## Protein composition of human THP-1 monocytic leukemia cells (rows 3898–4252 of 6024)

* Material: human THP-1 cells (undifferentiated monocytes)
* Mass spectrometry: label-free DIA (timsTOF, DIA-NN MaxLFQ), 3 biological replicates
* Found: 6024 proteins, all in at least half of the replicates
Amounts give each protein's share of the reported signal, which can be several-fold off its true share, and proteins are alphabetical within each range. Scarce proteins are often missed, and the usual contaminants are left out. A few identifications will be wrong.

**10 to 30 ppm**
gene,protein_name
ACOX3,Peroxisomal acyl-coenzyme A oxidase 3
ACTR6,Actin-related protein 6
ADAM17,Disintegrin and metalloproteinase domain-containing protein 17
ADAM9,Disintegrin and metalloproteinase domain-containing protein 9
ADO,2-aminoethanethiol dioxygenase
AFF3,AF4/FMR2 family member 3
AFG1L,AFG1-like ATPase
AFG2B,ATPase family gene 2 protein homolog B
AKT2,RAC-beta serine/threonine-protein kinase
ALDH3B1,Aldehyde dehydrogenase family 3 member B1
ALG1,Chitobiosyldiphosphodolichol beta-mannosyltransferase
AMMECR1,Nuclear protein AMMECR1
ANAPC2,Anaphase-promoting complex subunit 2
AP3S2,AP-3 complex subunit sigma-2
APH1B,Gamma-secretase subunit APH-1B
ARHGAP18,Rho GTPase-activating protein 18
ARHGAP27,Rho GTPase-activating protein 27
ARHGEF11,Rho guanine nucleotide exchange factor 11
ARNT,Aryl hydrocarbon receptor nuclear translocator
ASAP1,"Arf-GAP with SH3 domain, ANK repeat and PH domain-containing protein 1"
ASF1B,Histone chaperone ASF1B
ASL,Argininosuccinate lyase
ATG4B,Cysteine protease ATG4B
ATP2A3,Sarcoplasmic/endoplasmic reticulum calcium ATPase 3
ATP6V0A2,V-type proton ATPase 116 kDa subunit a 2
ATXN3,Ataxin-3
AUH,"Methylglutaconyl-CoA hydratase, mitochondrial"
BAZ2A,Bromodomain adjacent to zinc finger domain protein 2A
BLOC1S1,Biogenesis of lysosome-related organelles complex 1 subunit 1
BOD1L1,Biorientation of chromosomes in cell division protein 1-like 1
BRD1,Bromodomain-containing protein 1
BST2,Bone marrow stromal antigen 2
BUD13,BUD13 homolog
CALCOCO2,Calcium-binding and coiled-coil domain-containing protein 2
CAMK1,Calcium/calmodulin-dependent protein kinase type 1
CARD8,Caspase recruitment domain-containing protein 8
CC2D1A,Coiled-coil and C2 domain-containing protein 1A
CCDC174,Coiled-coil domain-containing protein 174
CCDC25,Coiled-coil domain-containing protein 25
CCDC51,Mitochondrial potassium channel
CCDC59,Thyroid transcription factor 1-associated protein 26
CCDC86,Coiled-coil domain-containing protein 86
CCDC88B,Coiled-coil domain-containing protein 88B
CDC45,Cell division control protein 45 homolog
CDK5,Cyclin-dependent kinase 5
CENPV,Centromere protein V
CEP97,Centrosomal protein of 97 kDa
CETN2,Centrin-2
CHAF1B,Chromatin assembly factor 1 subunit B
CHCHD1,Small ribosomal subunit protein mS37
CMC2,COX assembly mitochondrial protein 2 homolog
CNOT4,CCR4-NOT transcription complex subunit 4
COG2,Conserved oligomeric Golgi complex subunit 2
COMMD3,COMM domain-containing protein 3
COMMD6,COMM domain-containing protein 6
COMMD9,COMM domain-containing protein 9
COQ7,"NADPH-dependent 3-demethoxyubiquinone 3-hydroxylase, mitochondrial"
COX14,Cytochrome c oxidase assembly protein COX14
CPNE8,Copine-8
CREG1,Protein CREG1
CTBS,Di-N-acetylchitobiase
CTH,Cystathionine gamma-lyase
CTU1,Cytoplasmic tRNA 2-thiolation protein 1
CTU2,Cytoplasmic tRNA 2-thiolation protein 2
CYTH1,Cytohesin-1
DCAKD,Dephospho-CoA kinase domain-containing protein
DDX31,ATP-dependent DNA helicase DDX31
DECR2,"Peroxisomal 2,4-dienoyl-CoA reductase [(3E)-enoyl-CoA-producing]"
DENND4C,DENN domain-containing protein 4C
DHX33,ATP-dependent RNA helicase DHX33
DHX35,Probable ATP-dependent RNA helicase DHX35
DHX36,ATP-dependent DNA/RNA helicase DHX36
DNAJC1,DnaJ homolog subfamily C member 1
DNAJC21,DnaJ homolog subfamily C member 21
EEF1AKMT1,EEF1A lysine methyltransferase 1
EI24,Etoposide-induced protein 2.4 homolog
ELOVL5,Very long chain fatty acid elongase 5
ELP4,Elongator complex protein 4
EMC10,ER membrane protein complex subunit 10
EMC4,ER membrane protein complex subunit 4
EMP3,Epithelial membrane protein 3
ENO2,Gamma-enolase
ERCC3,General transcription and DNA repair factor IIH helicase/translocase subunit XPB
ERCC4,DNA repair endonuclease XPF
ERI1,3'-5' exoribonuclease 1
EYA3,Protein phosphatase EYA3
FAHD2A,"Oxaloacetate tautomerase FAHD2A, mitochondrial"
FAM120B,Constitutive coactivator of peroxisome proliferator-activated receptor gamma
FAM91A1,Protein FAM91A1
FANCD2,Fanconi anemia group D2 protein
FASTKD2,"FAST kinase domain-containing protein 2, mitochondrial"
FBXL18,F-box/LRR-repeat protein 18
FBXL20,F-box/LRR-repeat protein 20
FIGNL1,Fidgetin-like protein 1
FKBP15,FK506-binding protein 15
FTH1,Ferritin heavy chain
FUCA2,Plasma alpha-L-fucosidase
FUT8,"Alpha-(1,6)-fucosyltransferase"
FXN,"Frataxin, mitochondrial"
FXR2,RNA-binding protein FXR2
GADD45GIP1,Large ribosomal subunit protein mL64
GINS3,DNA replication complex GINS protein PSF3
GINS4,DNA replication complex GINS protein SLD5
GLMP,Glycosylated lysosomal membrane protein
GMEB1,Glucocorticoid modulatory element-binding protein 1
HDAC3,Histone deacetylase 3
HDAC8,Histone deacetylase 8
HGSNAT,Heparan-alpha-glucosaminide N-acetyltransferase
HIP1,Huntingtin-interacting protein 1
HPS6,BLOC-2 complex member HPS6
HSDL1,Inactive hydroxysteroid dehydrogenase-like protein 1
IKBKB,Inhibitor of nuclear factor kappa-B kinase subunit beta
IL1RAP,Interleukin-1 receptor accessory protein
INCENP,Inner centromere protein
INPP1,Inositol polyphosphate 1-phosphatase
INPP4A,Inositol polyphosphate-4-phosphatase type I A
INPP5A,Inositol polyphosphate-5-phosphatase A
INPP5B,"Type II inositol 1,4,5-trisphosphate 5-phosphatase"
INTS14,Integrator complex subunit 14
INTS4,Integrator complex subunit 4
INTS5,Integrator complex subunit 5
IQGAP3,Ras GTPase-activating-like protein IQGAP3
IRF2BP1,Interferon regulatory factor 2-binding protein 1
ITCH,E3 ubiquitin-protein ligase Itchy homolog
ITGAL,Integrin alpha-L
ITM2B,Integral membrane protein 2B
ITPK1,Inositol-tetrakisphosphate 1-kinase
KAT8,Histone acetyltransferase KAT8
KBTBD2,Kelch repeat and BTB domain-containing protein 2
KDM4A,Lysine-specific demethylase 4A
KIDINS220,Kinase D-interacting substrate of 220 kDa
KRAS,GTPase KRas
L2HGDH,"L-2-hydroxyglutarate dehydrogenase, mitochondrial"
L3HYPDH,Trans-3-hydroxy-L-proline dehydratase
LCLAT1,Lysocardiolipin acyltransferase 1
LCMT1,Leucine carboxyl methyltransferase 1
LIMD1,LIM domain-containing protein 1
LIN37,Protein lin-37 homolog
LIN7C,Protein lin-7 homolog C
LPP,Lipoma-preferred partner
LRRFIP2,Leucine-rich repeat flightless-interacting protein 2
LSM14B,Protein LSM14 homolog B
MAP3K20,Mitogen-activated protein kinase kinase kinase 20
MAPKAPK2,MAP kinase-activated protein kinase 2
MARCKSL1,MARCKS-related protein
MBTD1,MBT domain-containing protein 1
MED1,Mediator of RNA polymerase II transcription subunit 1
MED16,Mediator of RNA polymerase II transcription subunit 16
MED24,Mediator of RNA polymerase II transcription subunit 24
MED27,Mediator of RNA polymerase II transcription subunit 27
MED29,Mediator of RNA polymerase II transcription subunit 29
MELTF,Melanotransferrin
METTL14,N(6)-adenosine-methyltransferase non-catalytic subunit METTL14
MFF,Mitochondrial fission factor
MFN2,Mitofusin-2
MGST3,"Glutathione S-transferase 3, mitochondrial"
MINDY3,Ubiquitin carboxyl-terminal hydrolase MINDY-3
MLKL,Mixed lineage kinase domain-like protein
MLST8,Target of rapamycin complex subunit LST8
MRPL20,Large ribosomal subunit protein bL20m
MRPL35,Large ribosomal subunit protein bL35m
MRPS34,Small ribosomal subunit protein mS34
MTHFSD,Methenyltetrahydrofolate synthase domain-containing protein
MTMR3,"Phosphatidylinositol-3,5-bisphosphate 3-phosphatase MTMR3"
MVK,Mevalonate kinase
MVP,Major vault protein
NAA16,"N-alpha-acetyltransferase 16, NatA auxiliary subunit"
NAA30,N-alpha-acetyltransferase 30
NADSYN1,Glutamine-dependent NAD(+) synthetase
NARS2,Asparaginyl-tRNA synthetase
NAT1,Arylamine N-acetyltransferase 1
NCAPH2,Condensin-2 complex subunit H2
NCK2,Cytoplasmic protein NCK2
NCOA6,Nuclear receptor coactivator 6
NDC80,Kinetochore protein NDC80 homolog
NDUFA3,NADH dehydrogenase [ubiquinone] 1 alpha subcomplex subunit 3
NECAP1,Adaptin ear-binding coat-associated protein 1
NEPRO,Nucleolus and neural progenitor protein
NFATC2,"Nuclear factor of activated T-cells, cytoplasmic 2"
NFX1,Transcriptional repressor NF-X1
NFYA,Nuclear transcription factor Y subunit alpha
NHLRC3,NHL repeat-containing protein 3
NLRX1,NLR family member X1
NME7,Nucleoside diphosphate kinase homolog 7
NSL1,Kinetochore-associated protein NSL1 homolog
NSMCE3,Non-structural maintenance of chromosomes element 3 homolog
NT5C,"5'(3')-deoxyribonucleotidase, cytosolic type"
NUMBL,Numb-like protein
OAS2,2'-5'-oligoadenylate synthase 2
ODR4,Protein odr-4 homolog
OPLAH,5-oxoprolinase
OTUD4,OTU domain-containing protein 4
P2RY2,P2Y purinoceptor 2
PCBD1,Pterin-4-alpha-carbinolamine dehydratase
PCF11,Pre-mRNA cleavage complex 2 protein Pcf11
PDCD2,Programmed cell death protein 2
PDCD2L,Programmed cell death protein 2-like
PDE6D,"Retinal rod rhodopsin-sensitive cGMP 3',5'-cyclic phosphodiesterase subunit delta"
PDF,"Peptide deformylase, mitochondrial"
PEX16,Peroxisomal membrane protein PEX16
PEX3,Peroxisomal biogenesis factor 3
PEX5,Peroxisomal targeting signal 1 receptor
PGPEP1,Pyroglutamyl-peptidase 1
PHC3,Polyhomeotic-like protein 3
PHF10,PHD finger protein 10
PIEZO1,Piezo-type mechanosensitive ion channel component 1
PLCB2,"1-phosphatidylinositol 4,5-bisphosphate phosphodiesterase beta-2"
PLCB3,"1-phosphatidylinositol 4,5-bisphosphate phosphodiesterase beta-3"
POGK,Pogo transposable element with KRAB domain
POLA2,DNA polymerase alpha subunit B
POLE4,DNA polymerase epsilon subunit 4
POLR3B,DNA-directed RNA polymerase III subunit RPC2
POM121C,Nuclear envelope pore membrane protein POM 121C
POP7,Ribonuclease P protein subunit p20
PPFIA1,Liprin-alpha-1
PPP1R14B,Protein phosphatase 1 regulatory subunit 14B
PPP1R2,Protein phosphatase inhibitor 2
PPP1R21,Protein phosphatase 1 regulatory subunit 21
PPP2R5A,Serine/threonine-protein phosphatase 2A 56 kDa regulatory subunit alpha isoform
PPP4R1,Serine/threonine-protein phosphatase 4 regulatory subunit 1
PPP4R2,Serine/threonine-protein phosphatase 4 regulatory subunit 2
PRDM10,PR domain zinc finger protein 10
PRIM2,DNA primase large subunit
PSD4,PH and SEC7 domain-containing protein 4
PSMB5,Proteasome subunit beta type-5
PSTPIP1,Proline-serine-threonine phosphatase-interacting protein 1
PSTPIP2,Proline-serine-threonine phosphatase-interacting protein 2
PTDSS1,Phosphatidylserine synthase 1
PTGS1,Prostaglandin G/H synthase 1
PTPRA,Receptor-type tyrosine-protein phosphatase alpha
PUDP,Pseudouridine-5'-phosphatase
PXMP2,Peroxisomal membrane protein 2
RAB23,Ras-related protein Rab-23
RAB6B,Ras-related protein Rab-6B
RABGAP1,Rab GTPase-activating protein 1
RABL2A/RABL2B,Rab-like protein 2A
RACGAP1,Rac GTPase-activating protein 1
RASA1,Ras GTPase-activating protein 1
RBM19,Probable RNA-binding protein 19
RDH10,Retinol dehydrogenase 10
RDH14,Retinol dehydrogenase 14
RELCH,RAB11-binding protein RELCH
RFX1,MHC class II regulatory factor RFX1
RFX5,DNA-binding protein RFX5
RLIG1,RNA ligase 1
RPF1,Ribosome production factor 1
RPP25,Ribonuclease P protein subunit p25
RPS6KB1,Ribosomal protein S6 kinase beta-1
RRP7A,Ribosomal RNA-processing protein 7 homolog A
RSF1,Remodeling and spacing factor 1
RSL24D1,Probable ribosome biogenesis protein RLP24
RWDD4,RWD domain-containing protein 4
RXRA,Retinoic acid receptor RXR-alpha
SAMD1,Sterile alpha motif domain-containing protein 1
SAMD4B,Protein Smaug homolog 2
SAMSN1,SAM domain-containing protein SAMSN-1
SCAF1,"Splicing factor, arginine/serine-rich 19"
SCAMP4,Secretory carrier-associated membrane protein 4
SCLY,Selenocysteine lyase
SDE2,Splicing regulator SDE2
SDF2,Stromal cell-derived factor 2
SDHAF4,"Succinate dehydrogenase assembly factor 4, mitochondrial"
SEMA4A,Semaphorin-4A
SEPTIN3,Neuronal-specific septin-3
SETD1A,Histone-lysine N-methyltransferase SETD1A
SETDB1,Histone-lysine N-methyltransferase SETDB1
SFXN4,Sideroflexin-4
SGF29,SAGA-associated factor 29
SHKBP1,SH3KBP1-binding protein 1
SHTN1,Shootin-1
SIAE,Sialate O-acetylesterase
SLAIN2,SLAIN motif-containing protein 2
SLC12A6,Solute carrier family 12 member 6
SLC2A5,"Solute carrier family 2, facilitated glucose transporter member 5"
SLC33A1,Acetyl-coenzyme A transporter 1
SLC38A1,Sodium-coupled neutral amino acid symporter 1
SLC39A10,Zinc transporter ZIP10
SLC4A2,Anion exchange protein 2
SLMAP,Sarcolemmal membrane-associated protein
SMG8,Nonsense-mediated mRNA decay factor SMG8
SMIM20,Small integral membrane protein 20
SP3,Transcription factor Sp3
SPEN,Msx2-interacting protein
SPRYD3,SPRY domain-containing protein 3
SPRYD4,SPRY domain-containing protein 4
SRC,Proto-oncogene tyrosine-protein kinase Src
SRPK2,SRSF protein kinase 2
STRN3,Striatin-3
STX18,Syntaxin-18
STX3,Syntaxin-3
STX5,Syntaxin-5
STX6,Syntaxin-6
SUDS3,Sin3 histone deacetylase corepressor complex component SDS3
SYF2,Pre-mRNA-splicing factor SYF2
TAB1,TGF-beta-activated kinase 1 and MAP3K7-binding protein 1
TAF12,Transcription initiation factor TFIID subunit 12
TAF5,Transcription initiation factor TFIID subunit 5
TAF6,Transcription initiation factor TFIID subunit 6
TAOK1,Serine/threonine-protein kinase TAO1
TBP,TATA-box-binding protein
TERF2,Telomeric repeat-binding factor 2
TLE1,Transducin-like enhancer protein 1
TLN2,Talin-2
TLR2,Toll-like receptor 2
TMED1,Transmembrane emp24 domain-containing protein 1
TMEM177,Transmembrane protein 177
TMEM192,Transmembrane protein 192
TMEM38B,Trimeric intracellular cation channel type B
TMUB1,Transmembrane and ubiquitin-like domain-containing protein 1
TOMM20,Mitochondrial import receptor subunit TOM20 homolog
TPMT,Thiopurine S-methyltransferase
TPX2,Targeting protein for Xklp2
TRIM24,Transcription intermediary factor 1-alpha
TRIM56,E3 ubiquitin-protein ligase TRIM56
TRIM65,E3 ubiquitin-protein ligase TRIM65
TTC33,Tetratricopeptide repeat protein 33
TTC38,Tetratricopeptide repeat protein 38
TTC39C,Tetratricopeptide repeat protein 39C
TTC7A,Tetratricopeptide repeat protein 7A
TTI2,TELO2-interacting protein 2
TXNIP,Thioredoxin-interacting protein
UBAP1,Ubiquitin-associated protein 1
UBE2E2,Ubiquitin-conjugating enzyme E2 E2
UBE2H,Ubiquitin-conjugating enzyme E2 H
UQCC1,Ubiquinol-cytochrome c reductase complex assembly factor 1
UQCC2,Ubiquinol-cytochrome c reductase complex assembly factor 2
URB1,Nucleolar pre-ribosomal-associated protein 1
URI1,Unconventional prefoldin RPB5 interactor 1
USP13,Ubiquitin carboxyl-terminal hydrolase 13
UTP6,U3 small nucleolar RNA-associated protein 6 homolog
UVRAG,UV radiation resistance-associated gene protein
VAT1L,Synaptic vesicle membrane protein VAT-1 homolog-like
VCPIP1,Deubiquitinating protein VCPIP1
VLDLR,Very low-density lipoprotein receptor
VPS51,Vacuolar protein sorting-associated protein 51 homolog
VPS52,Vacuolar protein sorting-associated protein 52 homolog
VPS53,Vacuolar protein sorting-associated protein 53 homolog
VRK3,Serine/threonine-protein kinase VRK3
VTI1B,Vesicle transport through interaction with t-SNAREs homolog 1B
WAC,WW domain-containing adapter protein with coiled-coil
WARS2,"Tryptophan--tRNA ligase, mitochondrial"
WDFY2,WD repeat and FYVE domain-containing protein 2
WDR6,tRNA (34-2'-O)-methyltransferase regulator WDR6
YES1,Tyrosine-protein kinase Yes
YIF1B,Protein YIF1B
ZBTB1,Zinc finger and BTB domain-containing protein 1
ZDHHC17,Palmitoyltransferase ZDHHC17
ZDHHC20,Palmitoyltransferase ZDHHC20
ZFYVE19,Abscission/NoCut checkpoint regulator
ZGPAT,Zinc finger CCCH-type with G patch domain-containing protein
ZMYM4,Zinc finger MYM-type protein 4
ZNF22,Zinc finger protein 22
ZNF318,Zinc finger protein 318
ZNF668,Zinc finger protein 668
ZNF687,Zinc finger protein 687